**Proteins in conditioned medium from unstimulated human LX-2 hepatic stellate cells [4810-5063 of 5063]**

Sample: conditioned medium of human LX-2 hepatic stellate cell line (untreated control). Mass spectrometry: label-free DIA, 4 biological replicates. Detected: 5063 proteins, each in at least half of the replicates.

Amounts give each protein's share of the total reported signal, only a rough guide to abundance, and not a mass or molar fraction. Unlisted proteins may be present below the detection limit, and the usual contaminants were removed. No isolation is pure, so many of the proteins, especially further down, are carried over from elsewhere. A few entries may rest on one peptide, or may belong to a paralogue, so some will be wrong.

Cytosolic phospholipase A2 beta (PLA2G4B/JMJD7): 2.6 ppm, known location: cytoplasm and cytosol; mRNA-decapping enzyme 1A (DCP1A): 2.6 ppm, known location: cytoplasm and p-body; WD repeat-containing protein 91 (WDR91): 2.5 ppm, known location: early endosome membrane and late endosome membrane; Regulatory factor X-associated protein (RFXAP): 2.5 ppm, known location: nucleus; Low-density lipoprotein receptor-related protein 6 (LRP6): 2.5 ppm, known location: cell membrane and endoplasmic reticulum; Vacuolar protein sorting-associated protein 37C (VPS37C): 2.5 ppm, known location: late endosome membrane; Condensin-2 complex subunit G2 (NCAPG2): 2.5 ppm, known location: nucleus; Protein AATF (AATF): 2.5 ppm, known location: nucleus and nucleolus.
Stomatin-like protein 3 (STOML3): 2.5 ppm, known location: cell membrane; Non-structural maintenance of chromosomes element 3 homolog (NSMCE3): 2.5 ppm, known location: cytoplasm and nucleus; 8-oxo-dGDP phosphatase NUDT18 (NUDT18): 2.5 ppm; Galectin-related protein (LGALSL): 2.5 ppm; DnaJ homolog subfamily A member 3, mitochondrial (DNAJA3): 2.5 ppm, known location: mitochondrion and cytoplasm; Actin-binding LIM protein 1 (ABLIM1): 2.5 ppm, known location: cytoplasm and cytoskeleton; Mitochondrial dicarboxylate carrier (SLC25A10): 2.4 ppm, known location: mitochondrion; Protein LBH (LBH): 2.4 ppm, known location: nucleus and cytoplasm.
TBC1 domain family member 17 (TBC1D17): 2.4 ppm, known location: cytoplasmic vesicle and autophagosome; Glycoprotein endo-alpha-1,2-mannosidase-like protein (MANEAL): 2.4 ppm, known location: Golgi; Nucleolar protein 8 (NOL8): 2.4 ppm, known location: nucleus and nucleolus; Conserved oligomeric Golgi complex subunit 4 (COG4): 2.4 ppm, known location: cytoplasm and cytosol; Fanconi anemia group I protein (FANCI): 2.4 ppm, known location: nucleus and cytoplasm; Histone-lysine N-methyltransferase 2A (KMT2A): 2.4 ppm, known location: nucleus; NK-tumor recognition protein (NKTR): 2.4 ppm, known location: cell membrane; Protein phosphatase EYA3 (EYA3): 2.4 ppm, known location: cytoplasm and nucleus.
Phosphatidylinositol 4,5-bisphosphate 3-kinase catalytic subunit delta isoform (PIK3CD): 2.4 ppm, known location: cytoplasm; EF-hand calcium-binding domain-containing protein 4B (CRACR2A): 2.3 ppm, known location: cytoplasm and cytoskeleton; Homeobox protein Meis1 (MEIS1): 2.3 ppm, known location: nucleus; Protein KTI12 homolog (KTI12): 2.3 ppm; Vacuolar protein sorting-associated protein 8 homolog (VPS8): 2.3 ppm, known location: early endosome; ADP-dependent glucokinase (ADPGK): 2.3 ppm, known location: secreted; Membrane-associated guanylate kinase, WW and PDZ domain-containing protein 3 (MAGI3): 2.3 ppm, known location: cell membrane and cell junction; Runt-related transcription factor 1 (RUNX1): 2.3 ppm, known location: nucleus.
Importin-13 (IPO13): 2.3 ppm, known location: cytoplasm and nucleus; Peroxisomal acyl-coenzyme A oxidase 3 (ACOX3): 2.3 ppm, known location: peroxisome; Transcription initiation factor TFIID subunit 2 (TAF2): 2.3 ppm, known location: nucleus; mRNA (2'-O-methyladenosine-N(6)-)-methyltransferase (PCIF1): 2.3 ppm, known location: nucleus; Aftiphilin (AFTPH): 2.3 ppm, known location: cytoplasm and perinuclear region; Regulatory-associated protein of mTOR (RPTOR): 2.3 ppm, known location: lysosome and cytoplasm; A disintegrin and metalloproteinase with thrombospondin motifs 6 (ADAMTS6): 2.3 ppm, known location: secreted and extracellular space; RNA N(6)-adenosine-methyltransferase METTL16 (METTL16): 2.2 ppm, known location: nucleus and cytoplasm.
Polypeptide N-acetylgalactosaminyltransferase 11 (GALNT11): 2.2 ppm, known location: Golgi; Polycomb group RING finger protein 2 (PCGF2): 2.2 ppm, known location: nucleus; YEATS domain-containing protein 4 (YEATS4): 2.2 ppm, known location: nucleus; Glutathione S-transferase Mu 4 (GSTM4): 2.2 ppm, known location: cytoplasm; Uromodulin-like 1 (UMODL1): 2.2 ppm, known location: cell membrane and cytoplasm; Autophagy-related protein 9A (ATG9A): 2.2 ppm, known location: preautophagosomal structure membrane and cytoplasmic vesicle; m-AAA protease-interacting protein 1, mitochondrial (MAIP1): 2.2 ppm, known location: mitochondrion; Protein NEDD1 (NEDD1): 2.2 ppm, known location: cytoplasm and cytoskeleton.
BAR/IMD domain-containing adapter protein 2-like 1 (BAIAP2L1): 2.2 ppm, known location: cytoplasm and cytoskeleton; Vesicle-associated membrane protein 2 (VAMP2): 2.2 ppm, known location: cytoplasmic vesicle and secretory vesicle; Cystatin-S (CST4): 2.2 ppm, known location: secreted; Kinesin-like protein KIF22 (KIF22): 2.2 ppm, known location: nucleus and cytoplasm; Integrin beta-3 (ITGB3): 2.2 ppm, known location: cell membrane and cell projection; ADP-ribosylation factor-like protein 8A (ARL8A): 2.2 ppm, known location: late endosome membrane and lysosome; Acyl-coenzyme A thioesterase 8 (ACOT8): 2.2 ppm, known location: peroxisome; RNA polymerase II subunit A C-terminal domain phosphatase (CTDP1): 2.2 ppm, known location: nucleus and cytoplasm.
MIT domain-containing protein 1 (MITD1): 2.2 ppm, known location: late endosome membrane and midbody; Kelch domain-containing protein 4 (KLHDC4): 2.2 ppm; GH3 domain-containing protein (GHDC): 2.2 ppm, known location: endoplasmic reticulum and nucleus; Serine/Arginine-related protein 53 (RSRC1): 2.2 ppm, known location: nucleus and cytoplasm; Large ribosomal subunit protein mL38 (MRPL38): 2.2 ppm, known location: mitochondrion; Transmembrane protein 59 (TMEM59): 2.2 ppm, known location: late endosome membrane and lysosome; YY1-associated factor 2 (YAF2): 2.1 ppm, known location: nucleus; Major facilitator superfamily domain-containing protein 10 (MFSD10): 2.1 ppm, known location: nucleus and cell membrane.
Translocation protein SEC63 homolog (SEC63): 2.1 ppm, known location: endoplasmic reticulum; Pseudouridylate synthase PUS7L (PUS7L): 2.1 ppm; Vascular endothelial growth factor receptor 1 (FLT1): 2.1 ppm, known location: cell membrane and endosome; SPARC-like protein 1 (SPARCL1): 2.1 ppm, known location: secreted and extracellular space; E3 ubiquitin-protein ligase RNF113A (RNF113A): 2.1 ppm, known location: nucleus; Tax1-binding protein 1 (TAX1BP1): 2.1 ppm, known location: cytoplasm and mitochondrion; Mucosa-associated lymphoid tissue lymphoma translocation protein 1 (MALT1): 2.1 ppm, known location: cytoplasm and perinuclear region; Rab9 effector protein with kelch motifs (RABEPK): 2.1 ppm, known location: cytoplasm and endosome membrane.
DNA excision repair protein ERCC-6-like (ERCC6L): 2.1 ppm, known location: chromosome and centromere; Acyl-CoA 6-desaturase (FADS2): 2.1 ppm, known location: endoplasmic reticulum; Methylcytosine dioxygenase TET2 (TET2): 2.1 ppm, known location: nucleus and chromosome; Mitochondrial 2-oxoglutarate/malate carrier protein (SLC25A11): 2 ppm, known location: mitochondrion; Ankyrin repeat domain-containing protein 50 (ANKRD50): 2 ppm, known location: endosome; Glycerol-3-phosphate dehydrogenase, mitochondrial (GPD2): 2 ppm, known location: mitochondrion; Membrane-bound acylglycerophosphatidylinositol O-acyltransferase MBOAT7 (MBOAT7): 2 ppm, known location: endoplasmic reticulum; Ubiquitin-like protein 7 (UBL7): 2 ppm.
PHD finger protein 14 (PHF14): 2 ppm, known location: nucleus and chromosome; Angiogenic factor with G patch and FHA domains 1 (AGGF1): 2 ppm, known location: cytoplasm and secreted; Proline-rich protein PRCC (PRCC): 2 ppm, known location: nucleus; Caprin-2 (CAPRIN2): 2 ppm, known location: cytoplasm and mitochondrion; RNA-binding protein 7 (RBM7): 2 ppm, known location: nucleus and nucleoplasm; Telomere length regulation protein TEL2 homolog (TELO2): 2 ppm, known location: cytoplasm and membrane; Selenocysteine-specific elongation factor (EEFSEC): 2 ppm, known location: cytoplasm and nucleus; Protein GPR107 (GPR107): 2 ppm, known location: cell membrane and Golgi.
Up-regulator of cell proliferation (URGCP): 2 ppm, known location: cytoplasm and nucleus; Protein N-terminal glutamine amidohydrolase (NTAQ1): 2 ppm, known location: cytoplasm and cytosol; Tyrosine-protein kinase transmembrane receptor ROR2 (ROR2): 2 ppm, known location: cell membrane; Sodium-driven chloride bicarbonate exchanger (SLC4A10): 2 ppm, known location: basolateral cell membrane and apical cell membrane; Coiled-coil domain-containing protein 82 (CCDC82): 2 ppm; Integrator complex subunit 4 (INTS4): 2 ppm, known location: nucleus and cytoplasm; H(+)/Cl(-) exchange transporter 4 (CLCN4/CLCN5): 2 ppm, known location: early endosome membrane and late endosome membrane; Kinase D-interacting substrate of 220 kDa (KIDINS220): 2 ppm, known location: membrane and late endosome.
Rho GTPase-activating protein 21 (ARHGAP21): 1.9 ppm, known location: Golgi and cell junction; Protein FAM117B (FAM117B): 1.9 ppm; Zinc finger CCCH-type with G patch domain-containing protein (ZGPAT): 1.9 ppm, known location: nucleus; 2-(3-amino-3-carboxypropyl)histidine synthase subunit 1 (DPH1): 1.9 ppm, known location: nucleus and cytoplasm; Uncharacterized protein C1orf159 (C1orf159): 1.9 ppm, known location: membrane; Ran-binding protein 10 (RANBP10): 1.9 ppm, known location: cytoplasm and cytosol; High mobility group nucleosome-binding domain-containing protein 3 (HMGN3): 1.9 ppm, known location: nucleus; MAM domain-containing glycosylphosphatidylinositol anchor protein 1 (MDGA1): 1.9 ppm, known location: cell membrane.
Ribonuclease P protein subunit p25 (RPP25): 1.8 ppm, known location: nucleus and nucleolus; Stromal interaction molecule 1 (STIM1): 1.8 ppm, known location: cell membrane and endoplasmic reticulum; Mitochondrial enolase superfamily member 1 (ENOSF1): 1.8 ppm, known location: mitochondrion; Pumilio homolog 2 (PUM2): 1.8 ppm, known location: cytoplasm and cytoplasmic granule; Programmed cell death protein 2-like (PDCD2L): 1.8 ppm; StAR-related lipid transfer protein 7, mitochondrial (STARD7): 1.8 ppm, known location: mitochondrion; BTB/POZ domain-containing protein KCTD16 (KCTD16): 1.8 ppm, known location: presynaptic cell membrane and postsynaptic cell membrane; Inositol monophosphatase 2 (IMPA2): 1.8 ppm, known location: cytoplasm.
BLOC-1-related complex subunit 5 (BORCS5): 1.8 ppm, known location: lysosome; Histone acetyltransferase KAT6B (KAT6B): 1.8 ppm, known location: nucleus; DNA repair endonuclease XPF (ERCC4): 1.8 ppm, known location: nucleus and chromosome; Betaine--homocysteine S-methyltransferase 1 (BHMT): 1.8 ppm, known location: cytoplasm and cytosol; Eukaryotic translation initiation factor 2D (EIF2D): 1.7 ppm, known location: cytoplasm; Serine/threonine-protein kinase 26 (STK26): 1.7 ppm, known location: cytoplasm and Golgi; Methionine-R-sulfoxide reductase B3 (MSRB3): 1.7 ppm, known location: endoplasmic reticulum and mitochondrion; Pogo transposable element with ZNF domain (POGZ): 1.7 ppm, known location: nucleus and chromosome.
Arf-GAP with SH3 domain, ANK repeat and PH domain-containing protein 2 (ASAP2): 1.7 ppm, known location: cytoplasm and Golgi; RalBP1-associated Eps domain-containing protein 2 (REPS2): 1.7 ppm, known location: cytoplasm; Golgi integral membrane protein 4 (GOLIM4): 1.7 ppm, known location: Golgi and endosome membrane; TELO2-interacting protein 1 homolog (TTI1): 1.7 ppm, known location: cytoplasm; Mitogen-activated protein kinase 12 (MAPK12): 1.7 ppm, known location: cytoplasm and nucleus; Podocalyxin-like protein 2 (PODXL2): 1.7 ppm, known location: membrane; DNA-directed RNA polymerase I subunit RPA12 (POLR1H): 1.7 ppm, known location: nucleus and nucleolus; Solute carrier family 12 member 7 (SLC12A7): 1.6 ppm, known location: cell membrane.
Pleckstrin homology domain-containing family O member 1 (PLEKHO1): 1.6 ppm, known location: cell membrane and nucleus; DNA mismatch repair protein Mlh1 (MLH1): 1.6 ppm, known location: nucleus and chromosome; Ribonuclease P protein subunit p21 (RPP21): 1.6 ppm, known location: nucleus and nucleolus; Glioma pathogenesis-related protein 1 (GLIPR1): 1.6 ppm, known location: membrane; Protein Smaug homolog 2 (SAMD4B): 1.6 ppm, known location: cytoplasm and nucleus; Autophagy-related protein 101 (ATG101): 1.6 ppm, known location: cytoplasm and preautophagosomal structure; Protein diaphanous homolog 3 (DIAPH3): 1.6 ppm, known location: cytoplasm and nucleus; HAUS augmin-like complex subunit 5 (HAUS5): 1.6 ppm, known location: cytoplasm and cytoskeleton.
CCR4-NOT transcription complex subunit 6 (CNOT6): 1.6 ppm, known location: cytoplasm and nucleus; Mitotic checkpoint serine/threonine-protein kinase BUB1 (BUB1): 1.6 ppm, known location: nucleus and chromosome; Calcium/calmodulin-dependent protein kinase type II subunit delta (CAMK2D): 1.6 ppm, known location: cell membrane and sarcolemma; Glutaryl-CoA dehydrogenase, mitochondrial (GCDH): 1.5 ppm, known location: mitochondrion; La-related protein 4 (LARP4): 1.5 ppm, known location: cytoplasm and stress granule; Cyclin-dependent kinase 2-associated protein 1 (CDK2AP1): 1.5 ppm, known location: nucleus and chromosome; tRNA (uracil-5-)-methyltransferase homolog A (TRMT2A): 1.5 ppm, known location: cytoplasm and cytosol; Transcription factor Sp3 (SP3): 1.5 ppm, known location: nucleus and pml body.
Guanosine-3',5'-bis(diphosphate) 3'-pyrophosphohydrolase MESH1 (HDDC3): 1.5 ppm; Serine/threonine-protein kinase D2 (PRKD2): 1.5 ppm, known location: cytoplasm and cell membrane; DNA replication ATP-dependent helicase/nuclease DNA2 (DNA2): 1.5 ppm, known location: nucleus and mitochondrion; Rhotekin (RTKN): 1.5 ppm; Aryl hydrocarbon receptor nuclear translocator (ARNT): 1.5 ppm, known location: nucleus; Sarcolemmal membrane-associated protein (SLMAP): 1.5 ppm, known location: cell membrane and sarcolemma; Regulator of G-protein signaling 12 (RGS12): 1.5 ppm, known location: nucleus and cytoplasm; Nucleosome-remodeling factor subunit BPTF (BPTF): 1.5 ppm, known location: cytoplasm and nucleus.
RCC1-like G exchanging factor-like protein (RCC1L): 1.5 ppm, known location: mitochondrion; Regucalcin (RGN): 1.5 ppm, known location: cytoplasm; AP-4 complex subunit beta-1 (AP4B1): 1.4 ppm, known location: Golgi; Prolyl 3-hydroxylase 2 (P3H2): 1.4 ppm, known location: endoplasmic reticulum and sarcoplasmic reticulum; F-box/WD repeat-containing protein 2 (FBXW2): 1.4 ppm; Mediator of RNA polymerase II transcription subunit 31 (MED31): 1.4 ppm, known location: nucleus; Cytochrome c oxidase subunit 2 (MT-CO2): 1.4 ppm, known location: mitochondrion; Lymphoid-specific helicase (HELLS): 1.4 ppm, known location: nucleus.
Ankyrin repeat and MYND domain-containing protein 2 (ANKMY2): 1.4 ppm, known location: cell projection and cilium; Carnitine O-palmitoyltransferase 2, mitochondrial (CPT2): 1.4 ppm, known location: mitochondrion; Charged multivesicular body protein 7 (CHMP7): 1.4 ppm, known location: cytoplasm and nucleus; Collagen alpha-1(XXV) chain (COL25A1): 1.4 ppm, known location: membrane; Erlin-2 (ERLIN2): 1.4 ppm, known location: endoplasmic reticulum; Small ribosomal subunit protein mS22 (MRPS22): 1.4 ppm, known location: mitochondrion; Integrator complex subunit 10 (INTS10): 1.4 ppm, known location: nucleus; Acyl-CoA (8-3)-desaturase (FADS1): 1.4 ppm, known location: endoplasmic reticulum and mitochondrion.
Abscission/NoCut checkpoint regulator (ZFYVE19): 1.3 ppm, known location: cytoplasm and cytoskeleton; Pulmonary surfactant-associated protein B (SFTPB): 1.3 ppm, known location: secreted and extracellular space; E3 ubiquitin-protein ligase UBR2 (UBR2): 1.3 ppm, known location: nucleus and chromosome; Zinc finger and BTB domain-containing protein 14 (ZBTB14): 1.3 ppm, known location: nucleus; 6-phosphofructo-2-kinase/fructose-2,6-bisphosphatase 4 (PFKFB4): 1.3 ppm; Peregrin (BRPF1): 1.3 ppm, known location: nucleus and chromosome; Dysbindin (DTNBP1): 1.3 ppm, known location: cytoplasm and cytoplasmic vesicle membrane; Carboxypeptidase M (CPM): 1.2 ppm, known location: cell membrane.
Arf-GAP with Rho-GAP domain, ANK repeat and PH domain-containing protein 3 (ARAP3): 1.2 ppm, known location: cytoplasm and cytoskeleton; Equilibrative nucleoside transporter 1 (SLC29A1): 1.2 ppm, known location: basolateral cell membrane and apical cell membrane; Golgin subfamily A member 4 (GOLGA4): 1.2 ppm, known location: cytoplasm and Golgi; Diacylglycerol lipase-beta (DAGLB): 1.2 ppm, known location: cell membrane; Leucine-rich repeat LGI family member 2 (LGI2): 1.2 ppm, known location: secreted; Acid sphingomyelinase-like phosphodiesterase 3b (SMPDL3B): 1.2 ppm, known location: secreted and cell membrane; Zinc finger FYVE domain-containing protein 9 (ZFYVE9): 1.2 ppm, known location: cytoplasm and early endosome membrane; S phase cyclin A-associated protein in the endoplasmic reticulum (SCAPER): 1.1 ppm, known location: endoplasmic reticulum and nucleus.
Protein PRRC2B (PRRC2B): 1.1 ppm; Phosphatidylinositide phosphatase SAC2 (INPP5F): 1.1 ppm, known location: membrane and clathrin-coated pit; NADH dehydrogenase [ubiquinone] iron-sulfur protein 8, mitochondrial (NDUFS8): 1.1 ppm, known location: mitochondrion; Regulator of MON1-CCZ1 complex (RMC1): 1.1 ppm, known location: lysosome and late endosome membrane; Zinc finger and BTB domain-containing protein 7A (ZBTB7A): 1.1 ppm, known location: nucleus; Tubulin monoglutamylase TTLL4 (TTLL4): 1.1 ppm, known location: cytoplasm and cell projection; Arylamine N-acetyltransferase 1 (NAT1): 1.1 ppm, known location: cytoplasm; E3 ubiquitin-protein ligase rififylin (RFFL): 1.1 ppm, known location: cytoplasm and cytosol.
Peptide-N(4)-(N-acetyl-beta-glucosaminyl)asparagine amidase (NGLY1): 1 ppm, known location: cytoplasm; M-phase phosphoprotein 6 (MPHOSPH6): 1 ppm, known location: nucleus and nucleolus; Fibulin-5 (FBLN5): 1 ppm, known location: secreted and extracellular space; ADP-ribosylhydrolase ARH1 (ADPRH): 1 ppm; Tumor necrosis factor receptor superfamily member 1B (TNFRSF1B): 1 ppm, known location: cell membrane and secreted; Erythroid differentiation-related factor 1 (EDRF1): 1 ppm, known location: nucleus; Rhomboid-related protein 3 (RHBDL3): 1 ppm, known location: membrane; B-cell receptor-associated protein 29 (BCAP29): 1 ppm, known location: endoplasmic reticulum.
KATNB1-like protein 1 (KATNBL1): 1 ppm, known location: nucleus and cytoplasm; Inositol polyphosphate 5-phosphatase OCRL (OCRL): 1 ppm, known location: cytoplasmic vesicle and phagosome membrane; Actin remodeling regulator NHS (NHS): 1 ppm, known location: apical cell membrane and cell projection; TOG array regulator of axonemal microtubules protein 1 (TOGARAM1): 0.97 ppm, known location: cell projection and cilium; Cip1-interacting zinc finger protein (CIZ1): 0.97 ppm, known location: nucleus; Rap1 GTPase-activating protein 2 (RAP1GAP2): 0.96 ppm, known location: cytoplasm and perinuclear region; BCL2/adenovirus E1B 19 kDa protein-interacting protein 3-like (BNIP3L): 0.95 ppm, known location: nucleus and endoplasmic reticulum; Ribosome quality control complex subunit NEMF (NEMF): 0.92 ppm, known location: cytoplasm and cytosol.
Integrator complex subunit 12 (INTS12): 0.91 ppm, known location: nucleus; Tetratricopeptide repeat protein 39B (TTC39B): 0.91 ppm; Rapamycin-insensitive companion of mTOR (RICTOR): 0.9 ppm, known location: cell membrane and endoplasmic reticulum; Man(5)GlcNAc(2)-PP-dolichol translocation protein RFT1 (RFT1): 0.89 ppm, known location: endoplasmic reticulum; Caspase-2 (CASP2): 0.88 ppm; Protein RRP5 homolog (PDCD11): 0.87 ppm, known location: nucleus and nucleolus; Ras-related protein Rab-28 (RAB28): 0.85 ppm, known location: cell membrane and cytoplasm; Sin3 histone deacetylase corepressor complex component SDS3 (SUDS3): 0.82 ppm, known location: nucleus.
NADH dehydrogenase [ubiquinone] 1 beta subcomplex subunit 10 (NDUFB10): 0.79 ppm, known location: mitochondrion; Vacuolar fusion protein MON1 homolog B (MON1B): 0.78 ppm; Sterol O-acyltransferase 1 (SOAT1): 0.76 ppm, known location: endoplasmic reticulum; Putative pre-mRNA-splicing factor ATP-dependent RNA helicase DHX32 (DHX32): 0.74 ppm, known location: nucleus and mitochondrion; SH2B adapter protein 1 (SH2B1): 0.74 ppm, known location: cytoplasm and membrane; Midkine (MDK): 0.73 ppm, known location: secreted; CD82 antigen (CD82): 0.71 ppm, known location: cell membrane and cytoplasmic vesicle; Protein CLEC16A (CLEC16A): 0.7 ppm, known location: endosome membrane and lysosome.
Serine/threonine-protein kinase 25 (STK25): 0.69 ppm, known location: cytoplasm and Golgi; RNA polymerase II-associated protein 1 (RPAP1): 0.68 ppm, known location: nucleus; DNA-directed RNA polymerase I subunit RPA49 (POLR1E): 0.68 ppm, known location: nucleus and nucleolus; RNA 3'-terminal phosphate cyclase-like protein (RCL1): 0.68 ppm, known location: nucleus and nucleolus; NADH dehydrogenase [ubiquinone] iron-sulfur protein 2, mitochondrial (NDUFS2): 0.66 ppm, known location: mitochondrion; Melanoma-associated antigen D1 (MAGED1): 0.66 ppm, known location: cytoplasm and cell membrane; Rho GTPase-activating protein 12 (ARHGAP12): 0.65 ppm; Hamartin (TSC1): 0.64 ppm, known location: lysosome and cytoplasm.
V-type proton ATPase 116 kDa subunit a 1 (ATP6V0A1): 0.64 ppm, known location: cytoplasmic vesicle and clathrin-coated vesicle membrane; LIM domain-binding protein 1 (LDB1): 0.63 ppm, known location: nucleus; Telomerase protein component 1 (TEP1): 0.6 ppm, known location: nucleus and chromosome; Disintegrin and metalloproteinase domain-containing protein 22 (ADAM22): 0.58 ppm, known location: cell membrane and cell projection; Schlafen family member 5 (SLFN5): 0.57 ppm; Rho family-interacting cell polarization regulator 1 (RIPOR1): 0.56 ppm, known location: cytoplasm and Golgi; Cyclin-L1 (CCNL1): 0.54 ppm, known location: nucleus and nucleoplasm; Neuromedin-B (NMB): 0.54 ppm, known location: secreted and cell projection.
STAGA complex 65 subunit gamma (SUPT7L): 0.5 ppm, known location: nucleus; Isoform of Q96RK0, Protein capicua homolog (CIC): 0.49 ppm; Centrosomal protein 20 (CEP20): 0.48 ppm, known location: cytoplasm and cytoskeleton; Interleukin-1 receptor-associated kinase 1 (IRAK1): 0.45 ppm, known location: cytoplasm and nucleus; Synemin (SYNM): 0.45 ppm, known location: cytoplasm and cytoskeleton; E3 ubiquitin-protein ligase SMURF2 (SMURF2): 0.45 ppm, known location: nucleus and cytoplasm; Proteinase-activated receptor 1 (F2R): 0.42 ppm, known location: cell membrane; Phosphatidylinositol 4-kinase type 2-beta (PI4K2B): 0.4 ppm, known location: cytoplasm and cytosol.
Max-like protein X (MLX): 0.35 ppm, known location: cytoplasm and nucleus; Protein FAM76B (FAM76B): 0.34 ppm, known location: nucleus; Cytosolic carboxypeptidase 1 (AGTPBP1): 0.23 ppm, known location: cytoplasm and cytosol; Solute carrier family 12 member 6 (SLC12A6): 0.19 ppm, known location: cell membrane and basolateral cell membrane; Zinc finger MYND domain-containing protein 11 (ZMYND11): 0.14 ppm, known location: nucleus and chromosome; Putative RNA polymerase II subunit B1 CTD phosphatase RPAP2 (RPAP2): 0.14 ppm, known location: cytoplasm and nucleus.